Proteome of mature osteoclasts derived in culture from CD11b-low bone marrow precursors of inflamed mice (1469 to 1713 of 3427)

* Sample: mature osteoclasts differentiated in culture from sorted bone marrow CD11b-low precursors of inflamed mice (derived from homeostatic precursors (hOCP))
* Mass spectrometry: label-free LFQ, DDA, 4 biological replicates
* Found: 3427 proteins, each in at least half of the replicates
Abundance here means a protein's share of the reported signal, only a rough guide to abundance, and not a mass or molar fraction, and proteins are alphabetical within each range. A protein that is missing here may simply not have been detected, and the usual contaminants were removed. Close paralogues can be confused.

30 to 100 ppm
* Abcb6 – ATP-binding cassette sub-family B member 6
* Abcb7 – Iron-sulfur clusters transporter ABCB7, mitochondrial
* Abcd3 – ATP-binding cassette sub-family D member 3
* Acsl5 – Long-chain-fatty-acid--CoA ligase 5
* Adpgk – ADP-dependent glucokinase
* Agl – Glycogen debranching enzyme
* Aimp2 – Aminoacyl tRNA synthase complex-interacting multifunctional protein 2
* Akr7a2 – Aflatoxin B1 aldehyde reductase member 2
* Alg5 – Dolichyl-phosphate beta-glucosyltransferase
* Ano6 – Anoctamin-6
* Antxr2 – Anthrax toxin receptor 2
* Anxa11 – Annexin A11
* Ap1b1 – AP-1 complex subunit beta-1
* Ap1g1 – AP-1 complex subunit gamma-1
* Apeh – Acylamino-acid-releasing enzyme
* Apip – Methylthioribulose-1-phosphate dehydratase
* Arhgap10 – Rho GTPase-activating protein 10
* Arhgef6 – Rho guanine nucleotide exchange factor 6
* Arl1 – ADP-ribosylation factor-like protein 1
* Arpp19 – cAMP-regulated phosphoprotein 19
* Asl – Argininosuccinate lyase
* Atp2b4 – Plasma membrane calcium-transporting ATPase 4
* Atxn2 – Ataxin-2
* Aup1 – Lipid droplet-regulating VLDL assembly factor AUP1
* Bag6 – Large proline-rich protein BAG6
* Baz1b – Tyrosine-protein kinase BAZ1B
* Bcap29 – B-cell receptor-associated protein 29
* Birc6 – Dual E2 ubiquitin-conjugating enzyme/E3 ubiquitin-protein ligase BIRC6
* Bola2 – BolA-like protein 2
* Cd63 – CD63 antigen
* Cenpf – Centromere protein F
* Cfp – Properdin
* Cherp – Calcium homeostasis endoplasmic reticulum protein
* Chtop – Chromatin target of PRMT1 protein
* Clybl – Citramalyl-CoA lyase, mitochondrial
* Cnpy2 – Protein canopy homolog 2
* Coq9 – Ubiquinone biosynthesis protein COQ9, mitochondrial
* Cpne2 – Copine-2
* Cpped1 – Serine/threonine-protein phosphatase CPPED1
* Csnk2b – Casein kinase II subunit beta
* Cux1 – Homeobox protein cut-like 1
* Cwc15 – Spliceosome-associated protein CWC15 homolog
* Dad1 – Dolichyl-diphosphooligosaccharide--protein glycosyltransferase subunit DAD1
* Dap3 – Small ribosomal subunit protein mS29
* Dbt – Lipoamide acyltransferase component of branched-chain alpha-keto acid dehydrogenase complex, mitochondrial
* Dcps – m7GpppX diphosphatase
* Ddrgk1 – DDRGK domain-containing protein 1
* Ddx23 – Probable ATP-dependent RNA helicase DDX23
* Decr1 – 2,4-dienoyl-CoA reductase [(3E)-enoyl-CoA-producing], mitochondrial
* Dera – Deoxyribose-phosphate aldolase
* Diaph1 – Protein diaphanous homolog 1
* Dmxl1 – DmX-like protein 1
* Dnajc11 – DnaJ homolog subfamily C member 11
* Dnajc2 – DnaJ homolog subfamily C member 2
* Dnajc8 – DnaJ homolog subfamily C member 8
* Dnpep – Aspartyl aminopeptidase
* Dok1 – Docking protein 1
* Dynlrb1 – Dynein light chain roadblock-type 1
* Ech1 – Delta(3,5)-Delta(2,4)-dienoyl-CoA isomerase, mitochondrial
* Eci2 – Enoyl-CoA delta isomerase 2
* Eif3j1/Eif3j2 – Eukaryotic translation initiation factor 3 subunit J-A
* Eif3k – Eukaryotic translation initiation factor 3 subunit K
* Elp1 – Elongator complex protein 1
* Emc2 – ER membrane protein complex subunit 2
* Emc7 – Endoplasmic reticulum membrane protein complex subunit 7
* Emc8 – ER membrane protein complex subunit 8
* Ero1a – ERO1-like protein alpha
* Fip1l1 – Pre-mRNA 3'-end-processing factor FIP1
* Fis1 – Mitochondrial fission 1 protein
* Ftsj3 – pre-rRNA 2'-O-ribose RNA methyltransferase FTSJ3
* Gak – Cyclin-G-associated kinase
* Gar1 – H/ACA ribonucleoprotein complex subunit 1
* Gclm – Glutamate--cysteine ligase regulatory subunit
* Gcsh – Glycine cleavage system H protein, mitochondrial
* Git2 – ARF GTPase-activating protein GIT2
* Gna13 – Guanine nucleotide-binding protein subunit alpha-13
* Gng5 – Guanine nucleotide-binding protein G(I)/G(S)/G(O) subunit gamma-5
* Golgb1 – Golgin B1
* Golim4 – Golgi integral membrane protein 4
* Gps1 – COP9 signalosome complex subunit 1
* Gss – Glutathione synthetase
* Gtpbp4 – GTP-binding protein 4
* Gys1 – Glycogen [starch] synthase, muscle
* Hint2 – Adenosine 5'-monophosphoramidase HINT2
* Hmgn1 – Non-histone chromosomal protein HMG-14
* Ilvbl – 2-hydroxyacyl-CoA lyase 2
* Isoc2a – Isochorismatase domain-containing protein 2A
* Kcnab2 – Voltage-gated potassium channel subunit beta-2
* Kpna3 – Importin subunit alpha-4
* Lgals3bp – Galectin-3-binding protein
* Lipa – Lysosomal acid lipase/cholesteryl ester hydrolase
* Lpxn – Leupaxin
* Lrrc25 – Leucine-rich repeat-containing protein 25
* Lypla1 – Acyl-protein thioesterase 1
* Mak16 – Protein MAK16 homolog
* Map1s – Microtubule-associated protein 1S
* Mapk14 – Mitogen-activated protein kinase 14
* Marcks – Myristoylated alanine-rich C-kinase substrate
* Mat2b – Methionine adenosyltransferase 2 subunit beta
* Mink1 – Misshapen-like kinase 1
* Mrpl1 – Large ribosomal subunit protein uL1m
* Mrpl13 – Large ribosomal subunit protein uL13m
* Mrpl15 – Large ribosomal subunit protein uL15m
* Mrpl24 – Large ribosomal subunit protein uL24m
* Mrpl3 – Large ribosomal subunit protein uL3m
* Mrps15 – Small ribosomal subunit protein uS15m
* Mrps2 – Small ribosomal subunit protein uS2m
* Mrps22 – Small ribosomal subunit protein mS22
* Mrps31 – Small ribosomal subunit protein mS31
* Mrps7 – Small ribosomal subunit protein uS7m
* Mrps9 – Small ribosomal subunit protein uS9m
* Mtnd4 – NADH-ubiquinone oxidoreductase chain 4
* Mtx1 – Metaxin-1
* Myadm – Myeloid-associated differentiation marker
* Myg1 – MYG1 exonuclease
* Myh14 – Myosin-14
* Myo9b – Unconventional myosin-IXb
* Naa10 – N-alpha-acetyltransferase 10
* Naga – Alpha-N-acetylgalactosaminidase
* Nasp – Nuclear autoantigenic sperm protein
* Naxe – NAD(P)H-hydrate epimerase
* Ncf4 – Neutrophil cytosol factor 4
* Ndufa11 – NADH dehydrogenase [ubiquinone] 1 alpha subcomplex subunit 11
* Ndufb3 – NADH dehydrogenase [ubiquinone] 1 beta subcomplex subunit 3
* Ndufs8 – NADH dehydrogenase [ubiquinone] iron-sulfur protein 8, mitochondrial
* Ndufv3 – NADH dehydrogenase [ubiquinone] flavoprotein 3, mitochondrial
* Nisch – Nischarin
* Nln – Neurolysin, mitochondrial
* Nop10 – H/ACA ribonucleoprotein complex subunit 3
* Nploc4 – Nuclear protein localization protein 4 homolog
* Nrdc – Nardilysin
* Nudt21 – Cleavage and polyadenylation specificity factor subunit 5
* Nufip2 – FMR1-interacting protein NUFIP2
* Nup107 – Nuclear pore complex protein Nup107
* Nup205 – Nucleoporin 205
* Nup35 – Nucleoporin NUP35
* Oxa1l – Mitochondrial inner membrane protein OXA1L
* Oxsr1 – Serine/threonine-protein kinase OSR1
* Pabpn1 – Polyadenylate-binding protein 2
* Pcyt1a – Choline-phosphate cytidylyltransferase A
* Pdcd6 – Programmed cell death protein 6
* Pdcl3 – Phosducin-like protein 3
* Pfkfb2 – 6-phosphofructo-2-kinase/fructose-2,6-bisphosphatase 2
* Pgm3 – Phosphoacetylglucosamine mutase
* Pi4ka – Phosphatidylinositol 4-kinase alpha
* Pigs – GPI-anchor transamidase component PIGS
* Pin1 – Peptidyl-prolyl cis-trans isomerase NIMA-interacting 1
* Plcb2 – 1-phosphatidylinositol 4,5-bisphosphate phosphodiesterase beta-2
* Pls3 – Plastin-3
* Plxnb2 – Plexin-B2
* Pml – Protein PML
* Pnkp – Bifunctional polynucleotide phosphatase/kinase
* Poldip2 – Polymerase delta-interacting protein 2
* Ppa2 – Inorganic pyrophosphatase 2, mitochondrial
* Ppm1g – Protein phosphatase 1G
* Ppp1r14b – Protein phosphatase 1 regulatory subunit 14B
* Ppp1r18 – Phostensin
* Ppp1r7 – Protein phosphatase 1 regulatory subunit 7
* Ppt1 – Palmitoyl-protein thioesterase 1
* Prkar2a – cAMP-dependent protein kinase type II-alpha regulatory subunit
* Prpf6 – Pre-mRNA-processing factor 6
* Prpsap2 – Phosphoribosyl pyrophosphate synthase-associated protein 2
* Psmd10 – 26S proteasome non-ATPase regulatory subunit 10
* Psme3 – Proteasome activator complex subunit 3
* Ptges2 – Prostaglandin E synthase 2
* Pura – Transcriptional activator protein Pur-alpha
* Pycr2 – Pyrroline-5-carboxylate reductase 2
* Pygl – Glycogen phosphorylase, liver form
* Rab21 – Ras-related protein Rab-21
* Rab32 – Ras-related protein Rab-32
* Rab35 – Ras-related protein Rab-35
* Rab3gap2 – Rab3 GTPase-activating protein non-catalytic subunit
* Rab5a – Ras-related protein Rab-5A
* Rab5b – Ras-related protein Rab-5B
* Rae1 – mRNA export factor
* Ranbp3 – Ran-binding protein 3
* Rangap1 – Ran GTPase-activating protein 1
* Rap2c – Ras-related protein Rap-2c
* Renbp – N-acylglucosamine 2-epimerase
* Rnaset2b/Rnaset2a – Ribonuclease T2-B
* Rnps1 – RNA-binding protein with serine-rich domain 1
* Rpf2 – Ribosome production factor 2 homolog
* Rrp12 – RRP12-like protein
* Rsu1 – Ras suppressor protein 1
* Rtn3 – Reticulon-3
* RTRAF – RNA transcription, translation and transport factor protein
* Rufy1 – RUN and FYVE domain-containing protein 1
* Sars2 – Serine--tRNA ligase, mitochondrial
* Sco1 – Protein SCO1 homolog, mitochondrial
* Sec23ip – SEC23-interacting protein
* Seh1l – Nucleoporin SEH1
* Sh3gl1 – Endophilin-A2
* Slc25a10 – Mitochondrial dicarboxylate carrier
* Slc6a6 – Sodium- and chloride-dependent taurine transporter
* Slc7a1 – High affinity cationic amino acid transporter 1
* Smarcc2 – SWI/SNF complex subunit SMARCC2
* Smarcd2 – SWI/SNF-related matrix-associated actin-dependent regulator of chromatin subfamily D member 2
* Snrpa1 – U2 small nuclear ribonucleoprotein A'
* Snrpb2 – U2 small nuclear ribonucleoprotein B''
* Snrpf – Small nuclear ribonucleoprotein F
* Snw1 – SNW domain-containing protein 1
* Spcs1 – Signal peptidase complex subunit 1
* Sphk2 – Sphingosine kinase 2
* Sri – Sorcin
* Srp54 – Signal recognition particle subunit SRP54
* Srsf10 – Serine/arginine-rich splicing factor 10
* Srsf11 – Serine and arginine-rich splicing factor 11
* Ssr3 – Translocon-associated protein subunit gamma
* Stom – Stomatin
* Sympk – Symplekin
* Synj1 – Synaptojanin-1
* Tcea1 – Transcription elongation factor A protein 1
* Thop1 – Thimet oligopeptidase
* Tjp2 – Tight junction protein 2
* Tmco1 – Calcium load-activated calcium channel
* Tmed2 – Transmembrane emp24 domain-containing protein 2
* Tmem214 – Transmembrane protein 214
* Tom1 – Target of Myb1 membrane trafficking protein
* Tomm34 – Mitochondrial import receptor subunit TOM34
* Trappc3 – Trafficking protein particle complex subunit 3
* Trip12 – E3 ubiquitin-protein ligase TRIP12
* Trmt10c – tRNA methyltransferase 10 homolog C
* Trmt112 – Multifunctional methyltransferase subunit TRM112-like protein
* Trpc3 – Short transient receptor potential channel 3
* Trpm7 – Transient receptor potential cation channel subfamily M member 7
* Tuba4a – Tubulin alpha-4A chain
* Ube2d3/Ube2d2 – Ubiquitin-conjugating enzyme E2 D3
* Ube2i – SUMO-conjugating enzyme UBC9
* Ube2k – Ubiquitin-conjugating enzyme E2 K
* Ubqln2 – Ubiquilin-2
* Ufm1 – Ubiquitin-fold modifier 1
* Urod – Uroporphyrinogen decarboxylase
* Usp15 – Ubiquitin carboxyl-terminal hydrolase 15
* Vbp1 – Prefoldin subunit 3
* Vps25 – Vacuolar protein-sorting-associated protein 25
* Vps29 – Vacuolar protein sorting-associated protein 29
* Vta1 – Vacuolar protein sorting-associated protein VTA1 homolog
* Wdr43 – WD repeat-containing protein 43
* Wdr77 – Methylosome protein WDR77
* Wdr91 – WD repeat-containing protein 91
* Ythdf2 – YTH domain-containing family protein 2
* Zc3h11a – Zinc finger CCCH domain-containing protein 11A
* Zfand5 – AN1-type zinc finger protein 5
* Zfyve26 – Zinc finger FYVE domain-containing protein 26
* Zpr1 – Zinc finger protein ZPR1